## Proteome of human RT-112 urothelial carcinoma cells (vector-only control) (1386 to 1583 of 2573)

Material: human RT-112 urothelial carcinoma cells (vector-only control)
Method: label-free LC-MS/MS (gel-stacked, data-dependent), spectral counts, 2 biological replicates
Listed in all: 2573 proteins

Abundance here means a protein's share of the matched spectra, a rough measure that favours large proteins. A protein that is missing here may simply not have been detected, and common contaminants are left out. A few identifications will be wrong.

Tyrosine-protein phosphatase non-receptor type 1 (PTPN1): 0.019%; Cytosolic acyl coenzyme A thioester hydrolase (ACOT7): 0.019%; Cation-independent mannose-6-phosphate receptor (IGF2R): 0.019%; ADP-ribosylation factor 6 (ARF6): 0.019%; V-type proton ATPase 116 kDa subunit a 1 (ATP6V0A1): 0.019%; Beta-hexosaminidase subunit beta (HEXB): 0.019%; Actin, cytoplasmic 1 (ACTB): 0.019%; General transcription factor 3C polypeptide 1 (GTF3C1): 0.019%; Syntaxin-binding protein 3 (STXBP3): 0.019%; 2'-5'-oligoadenylate synthase 3 (OAS3): 0.019%; BH3-interacting domain death agonist (BID): 0.019%; Calcium-binding protein 39 (CAB39): 0.019%; Programmed cell death protein 6 (PDCD6): 0.019%; Serine/threonine-protein phosphatase 4 catalytic subunit (PPP4C): 0.019%; Agrin (AGRN): 0.019%; Ribose-phosphate pyrophosphokinase 2 (PRPS2): 0.019%; Transcription elongation factor SPT5 (SUPT5H): 0.019%; Transient receptor potential cation channel subfamily M member 4 (TRPM4): 0.019%; C-terminal-binding protein 1 (CTBP1): 0.019%; tRNA (adenine(58)-N(1))-methyltransferase catalytic subunit TRMT61A (TRMT61A): 0.019%; Guanylate-binding protein 2 (GBP2): 0.019%; Dipeptidyl peptidase 9 (DPP9): 0.019%.
Serine/threonine-protein phosphatase 2A 65 kDa regulatory subunit A beta isoform (PPP2R1B): 0.019%; Thioredoxin (TXN): 0.019%; Xaa-Pro aminopeptidase 3 (XPNPEP3): 0.019%; Nucleolar protein 6 (NOL6): 0.019%; Nucleolar protein 10 (NOL10): 0.019%; Methylthioribose-1-phosphate isomerase (MRI1): 0.019%; Hepatoma-derived growth factor (HDGF): 0.019%; Cyclin-G-associated kinase (GAK): 0.019%; Fibronectin type III domain-containing protein 3B (FNDC3B): 0.019%; SAP domain-containing ribonucleoprotein (SARNP): 0.019%; Isovaleryl-CoA dehydrogenase, mitochondrial (IVD): 0.019%; Polypeptide N-acetylgalactosaminyltransferase 3 (GALNT3): 0.019%; Ankycorbin (RAI14): 0.019%; Unconventional myosin-XVIIIa (MYO18A): 0.019%; Insulin-like growth factor 2 mRNA-binding protein 2 (IGF2BP2): 0.019%; L-2-hydroxyglutarate dehydrogenase, mitochondrial (L2HGDH): 0.019%; Proteasome activator complex subunit 4 (PSME4): 0.019%; Methionine aminopeptidase 1 (METAP1): 0.019%; Negative elongation factor C/D (NELFCD): 0.019%; Protein phosphatase Slingshot homolog 3 (SSH3): 0.019%; Rho-associated protein kinase 2 (ROCK2): 0.017%, detected in 1 of 2; Pescadillo homolog (PES1): 0.017%.
Isochorismatase domain-containing protein 2 (ISOC2): 0.017%; SWI/SNF complex subunit SMARCC1 (SMARCC1): 0.017%; Metastasis-associated protein MTA1 (MTA1): 0.017%; Mesoderm-specific transcript homolog protein (MEST): 0.017%; Metaxin-1 (MTX1): 0.017%; Lysocardiolipin acyltransferase 1 (LCLAT1): 0.017%; Peptidyl-tRNA hydrolase 2, mitochondrial (PTRH2): 0.017%; Serine/threonine-protein phosphatase PP1-beta catalytic subunit (PPP1CB): 0.017%; Dihydroxyacetone phosphate acyltransferase (GNPAT): 0.017%; Aldo-keto reductase family 1 member C2 (AKR1C2): 0.017%; Transcriptional activator protein Pur-alpha (PURA): 0.017%; Protein LYRIC (MTDH): 0.017%; Nuclear pore complex protein Nup88 (NUP88): 0.017%; Large neutral amino acids transporter small subunit 1 (SLC7A5): 0.017%; Dynactin subunit 4 (DCTN4): 0.017%; Gamma-adducin (ADD3): 0.017%; Neurolysin, mitochondrial (NLN): 0.017%; Inositol polyphosphate 1-phosphatase (INPP1): 0.017%; Haloacid dehalogenase-like hydrolase domain-containing protein 3 (HDHD3): 0.017%; Nucleoplasmin-3 (NPM3): 0.017%; NPC intracellular cholesterol transporter 2 (NPC2): 0.017%; Mitochondrial import receptor subunit TOM20 homolog (TOMM20): 0.017%.
V-type proton ATPase subunit d 1 (ATP6V0D1): 0.017%; Syndecan-1 (SDC1): 0.017%; Unconventional myosin-Ie (MYO1E): 0.017%; Exocyst complex component 6B (EXOC6B): 0.017%; Ribosomal oxygenase 2 (RIOX2): 0.017%; Nuclear migration protein nudC (NUDC): 0.017%; Nuclear protein localization protein 4 homolog (NPLOC4): 0.017%; Ubiquitin carboxyl-terminal hydrolase 10 (USP10): 0.017%; Armadillo repeat-containing protein 10 (ARMC10): 0.017%; cAMP-dependent protein kinase catalytic subunit alpha (PRKACA): 0.017%; Large ribosomal subunit protein uL2 (RPL8): 0.017%; Ras-related protein Rab-8A (RAB8A): 0.017%; Exosome complex component RRP41 (EXOSC4): 0.017%; RNA-binding protein 15 (RBM15): 0.017%; Lysine-specific demethylase 3B (KDM3B): 0.017%; Cytochrome c oxidase subunit 5A, mitochondrial (COX5A): 0.017%; Osteoclast-stimulating factor 1 (OSTF1): 0.017%; CD44 antigen (CD44): 0.017%; Sister chromatid cohesion protein PDS5 homolog B (PDS5B): 0.017%; Dual specificity protein phosphatase 9 (DUSP9): 0.017%; Serine palmitoyltransferase 1 (SPTLC1): 0.017%; Glutathione S-transferase LANCL1 (LANCL1): 0.017%.
Lysophosphatidylcholine acyltransferase 1 (LPCAT1): 0.017%; 2-iminobutanoate/2-iminopropanoate deaminase (RIDA): 0.017%; Pre-mRNA-splicing factor ATP-dependent RNA helicase DHX16 (DHX16): 0.017%; DNA ligase 1 (LIG1): 0.017%; Palmitoyltransferase ZDHHC13 (ZDHHC13): 0.017%; Proteasome assembly chaperone 2 (PSMG2): 0.017%; DISP complex protein LRCH3 (LRCH3): 0.017%; Activating signal cointegrator 1 complex subunit 1 (ASCC1): 0.017%; Exosome complex component 10 (EXOSC10): 0.017%; Septin-8 (SEPTIN8): 0.017%; Nucleoporin Nup37 (NUP37): 0.017%; RNA-binding protein EWS (EWSR1): 0.017%; Ubiquitin-like modifier-activating enzyme 6 (UBA6): 0.017%; SLIT and NTRK-like protein 6 (SLITRK6): 0.017%; KH domain-containing, RNA-binding, signal transduction-associated protein 1 (KHDRBS1): 0.017%; Mesencephalic astrocyte-derived neurotrophic factor (MANF): 0.017%; Golgin subfamily A member 5 (GOLGA5): 0.017%; Large ribosomal subunit protein eL18 (RPL18): 0.017%; Clustered mitochondria protein homolog (CLUH): 0.017%; Palmitoyl-protein thioesterase 1 (PPT1): 0.017%; Adenosine 5'-monophosphoramidase HINT2 (HINT2): 0.017%; Dolichyl-diphosphooligosaccharide--protein glycosyltransferase subunit DAD1 (DAD1): 0.017%.
S-formylglutathione hydrolase (ESD): 0.017%; Calcyphosin (CAPS): 0.017%; Presequence protease, mitochondrial (PITRM1): 0.017%; Phosphoinositide 3-kinase regulatory subunit 4 (PIK3R4): 0.017%; Protein phosphatase 1 regulatory subunit 12A (PPP1R12A): 0.017%; Ethylmalonyl-CoA decarboxylase (ECHDC1): 0.017%; Beta-catenin-like protein 1 (CTNNBL1): 0.017%; Dolichyl-diphosphooligosaccharide--protein glycosyltransferase subunit STT3B (STT3B): 0.017%; Cytosolic Fe-S cluster assembly factor NUBP2 (NUBP2): 0.017%; Proteasome subunit beta type-6 (PSMB6): 0.017%; DNA repair protein XRCC1 (XRCC1): 0.017%; RNA-binding protein 4 (RBM4): 0.017%; Succinate-semialdehyde dehydrogenase, mitochondrial (ALDH5A1): 0.017%; Elongation factor 1-beta (EEF1B2): 0.017%; RNA-binding protein 12B (RBM12B): 0.017%; Elongin-C (ELOC): 0.017%; Large ribosomal subunit protein mL46 (MRPL46): 0.017%; Chloride intracellular channel protein 3 (CLIC3): 0.017%; Protein phosphatase 1 regulatory subunit 7 (PPP1R7): 0.017%; Large ribosomal subunit protein eL28 (RPL28): 0.017%; 5'-AMP-activated protein kinase catalytic subunit alpha-1 (PRKAA1): 0.017%; Nucleolysin TIAR (TIAL1): 0.017%.
COP9 signalosome complex subunit 5 (COPS5): 0.017%; Endonuclease domain-containing 1 protein (ENDOD1): 0.017%; MYND-type zinc finger-containing chromatin reader ZMYND8 (ZMYND8): 0.017%; Sideroflexin-3 (SFXN3): 0.017%; Cleavage and polyadenylation specificity factor subunit 7 (CPSF7): 0.017%; Glutamate--cysteine ligase catalytic subunit (GCLC): 0.017%; Prosaposin (PSAP): 0.017%; NADH dehydrogenase [ubiquinone] 1 beta subcomplex subunit 5, mitochondrial (NDUFB5): 0.017%; Carnitine O-palmitoyltransferase 1, liver isoform (CPT1A): 0.017%; Solute carrier family 35 member E1 (SLC35E1): 0.017%; Transmembrane protein 245 (TMEM245): 0.017%; Small ribosomal subunit protein uS9m (MRPS9): 0.017%; Proline-, glutamic acid- and leucine-rich protein 1 (PELP1): 0.017%; Actin-like protein 6A (ACTL6A): 0.017%; Lysosome-associated membrane glycoprotein 2 (LAMP2): 0.017%; ATP-dependent RNA helicase SUPV3L1, mitochondrial (SUPV3L1): 0.017%; Oligoribonuclease, mitochondrial (REXO2): 0.017%; Protein farnesyltransferase/geranylgeranyltransferase type-1 subunit alpha (FNTA): 0.017%; Cytochrome c oxidase subunit 5B, mitochondrial (COX5B): 0.017%; Vacuolar protein sorting-associated protein VTA1 homolog (VTA1): 0.017%; LRP chaperone MESD (MESD): 0.017%; Protein mono-ADP-ribosyltransferase PARP14 (PARP14): 0.017%.
Protein AATF (AATF): 0.017%; Guanine nucleotide-binding protein subunit alpha-11 (GNA11): 0.017%; Fatty acid-binding protein 5 (FABP5): 0.017%; Signal peptide peptidase (HM13): 0.017%; SRSF protein kinase 1 (SRPK1): 0.017%; Lanosterol 14-alpha demethylase (CYP51A1): 0.017%; Negative elongation factor A (NELFA): 0.017%; Small ribosomal subunit protein uS2m (MRPS2): 0.017%; General vesicular transport factor p115 (USO1): 0.017%; Gamma-tubulin complex component 3 (TUBGCP3): 0.017%; Procollagen-lysine,2-oxoglutarate 5-dioxygenase 1 (PLOD1): 0.017%; Integrin-linked kinase-associated serine/threonine phosphatase 2C (ILKAP): 0.017%; GDP-L-fucose synthase (GFUS): 0.017%; Prostaglandin F2 receptor negative regulator (PTGFRN): 0.017%; Nuclear RNA export factor 1 (NXF1): 0.017%; Protein lifeguard 3 (TMBIM1): 0.017%; Cullin-4A (CUL4A): 0.017%; Retinol dehydrogenase 11 (RDH11): 0.017%; WD repeat-containing protein 5 (WDR5): 0.017%; Phosphatidylinositol-binding clathrin assembly protein (PICALM): 0.017%; Small ribosomal subunit protein eS25 (RPS25): 0.017%; Gamma-glutamylcyclotransferase (GGCT): 0.017%.
Phosphatidylinositol transfer protein beta isoform (PITPNB): 0.017%; Thyroid receptor-interacting protein 11 (TRIP11): 0.017%; Hsp90 co-chaperone Cdc37 (CDC37): 0.017%; All-trans-retinol 13,14-reductase (RETSAT): 0.017%; Anoctamin-6 (ANO6): 0.017%; Regulator of microtubule dynamics protein 3 (RMDN3): 0.017%; Protein transport protein Sec24A (SEC24A): 0.017%; Stearoyl-CoA desaturase (SCD): 0.016%; Tubulointerstitial nephritis antigen-like (TINAGL1): 0.016%; NADH dehydrogenase [ubiquinone] 1 alpha subcomplex subunit 12 (NDUFA12): 0.016%; ADP-ribosylation factor-like protein 3 (ARL3): 0.016%; Mitochondrial fission 1 protein (FIS1): 0.016%; Large ribosomal subunit protein uL29m (MRPL47): 0.016%; Transcription factor BTF3 (BTF3): 0.016%; Crk-like protein (CRKL): 0.016%; Protein canopy homolog 2 (CNPY2): 0.016%; Probable cytosolic iron-sulfur protein assembly protein CIAO1 (CIAO1): 0.016%; Signal recognition particle 14 kDa protein (SRP14): 0.016%; Calcium uniporter protein, mitochondrial (MCU): 0.016%; Splicing factor 3A subunit 2 (SF3A2): 0.016%; Alpha-parvin (PARVA): 0.016%; Serine/threonine-protein phosphatase 2A 56 kDa regulatory subunit gamma isoform (PPP2R5C): 0.016%.